Title: LOC100282568, Adenine phosphoribosyltransferase 1 chloroplastic, Zea mays

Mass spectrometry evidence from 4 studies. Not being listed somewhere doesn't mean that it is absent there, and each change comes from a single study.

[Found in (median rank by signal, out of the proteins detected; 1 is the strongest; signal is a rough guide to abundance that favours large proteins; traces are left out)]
root (Zea mays with Herbaspirillum seropedicae)  rank 350 of 1000 (1 study)
leaf  rank 820 of 1500 (2 studies, 780 to 870)

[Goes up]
PEG osmotic stress vs control in sensitive line — roots of popcorn maize seedlings of the osmotic-sensitive inbred line 1877-3 — 4.1x (n=3)